## RTL9, Retrotransposon Gag-like protein 9 in Homo sapiens

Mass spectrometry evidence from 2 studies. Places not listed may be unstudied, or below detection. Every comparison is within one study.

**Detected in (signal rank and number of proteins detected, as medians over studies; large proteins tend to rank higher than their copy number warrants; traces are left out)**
dermal interstitial fluid | rank 530 of 900 (1 study)

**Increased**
human KOLF2.1J iPSCs differentiated into neurons in culture | day 7 of neuronal differentiation vs undifferentiated iPSCs | 1.7x (n=5)
human KOLF2.1J iPSCs differentiated into neurons in culture | day 10 of neuronal differentiation vs undifferentiated iPSCs | 1.8x (n=5)
human KOLF2.1J iPSCs differentiated into neurons in culture | day 14 of neuronal differentiation vs undifferentiated iPSCs | 2.3x (n=5)
human KOLF2.1J iPSCs differentiated into neurons in culture | day 21 of neuronal differentiation vs undifferentiated iPSCs | 2.4x (n=5)
human KOLF2.1J iPSCs differentiated into neurons in culture | day 28 of neuronal differentiation vs undifferentiated iPSCs | 2.5x (n=5)